# Sus scrofa ARL6IP5 (PRA1 family protein 3)

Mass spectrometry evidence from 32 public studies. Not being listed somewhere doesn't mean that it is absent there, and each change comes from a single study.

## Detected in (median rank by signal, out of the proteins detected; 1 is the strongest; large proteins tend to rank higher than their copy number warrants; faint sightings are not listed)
  pituitary gland; no. 440 of 6400 (1 study)
  heart; no. 210 of 1400 (1 study)
  longissimus dorsi muscle; no. 670 of 5100 (1 study)
  left ventricle; no. 700 of 5000 (1 study)
  right ventricle; no. 730 of 5000 (1 study)
  retina; no. 260 of 610 (1 study)
  pancreatic ductal organoids; no. 960 of 8300 (1 study)
  breast; no. 510 of 2200 (1 study)
  lung; no. 860 of 6100 (1 study)
  heart; no. 520 of 1700 (3 studies, 300 to 1100)
  heart left ventricle; no. 620 of 2400 (2 studies, 580 to 670)
  caudate nucleus; no. 930 of 5100 (1 study)
  left atrium; no. 960 of 5200 (1 study)
  IPEC-J2 cells (Sus scrofa with Salmonella enterica); no. 640 of 2100 (1 study)
  IPEC-J2 cells; no. 670 of 2000 (1 study)
  endometrium; no. 1100 of 5100 (1 study)
  right atrium; no. 1200 of 5200 (1 study)
  skeletal muscle; no. 750 of 2100 (3 studies, 640 to 780)
  skeletal muscle; no. 500 of 780 (1 study)
  artery; no. 840 of 2100 (1 study)
  WSL cells; no. 1100 of 3600 (1 study)
  muscle satellite cells; no. 980 of 2700 (1 study)
  kidney; no. 1100 of 3300 (1 study)
  fermented sausage (Sus scrofa with Lactococcus lactis); no. 850 of 1900 (1 study)
  anterior pituitary cells; no. 1600 of 6400 (1 study)
  peripheral blood mononuclear cells; no. 1200 of 2800 (1 study)
  stomach fundus; no. 1200 of 2400 (1 study)
  cerebral cortex; no. 1700 of 4600 (1 study)
  stomach pylorus; no. 1400 of 3000 (1 study)
  skeletal muscle (thigh); no. 1100 of 1700 (1 study)
  skeletal muscle (upper arm); no. 1100 of 1600 (1 study)
  pancreas; no. 2300 of 6500 (2 studies, 1900 to 2600)
  adenohypophysis; no. 1600 of 2600 (1 study)
  liver; no. 2300 of 5600 (1 study)
  granulosa cells; no. 1900 of 3700 (2 studies)
  lung upper lobe; no. 2000 of 2900 (1 study)
  ileum; no. 2100 of 3300 (1 study)
  distal colon; no. 2200 of 3200 (1 study)

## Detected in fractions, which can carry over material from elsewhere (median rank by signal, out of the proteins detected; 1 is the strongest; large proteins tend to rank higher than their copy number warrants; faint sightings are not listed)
  breast, decellularized extracellular matrix; no. 330 of 1300 (1 study)

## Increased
  differentiated vs proliferating, DMD, in satellite cells isolated from skeletal muscle of 3-day-old pigs and expanded in culture: 2× (n=4)
  DMD exon 52 deletion vs wild type, 4 months old, in skeletal muscle of domestic pigs: 2.4× (n=4)